# ELP4 (Elongator complex protein 4), Arabidopsis thaliana

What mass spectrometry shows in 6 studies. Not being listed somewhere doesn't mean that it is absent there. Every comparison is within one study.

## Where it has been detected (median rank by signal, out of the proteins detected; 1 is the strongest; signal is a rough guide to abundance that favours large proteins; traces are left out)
root — rank 3900 of 7300 (2 studies, 3600 to 4100)
seedling — rank 4000 of 6100 (1 study)
seed — rank 4500 of 7800 (1 study)
whole plant — rank 5000 of 8300 (2 studies, 4300 to 5700)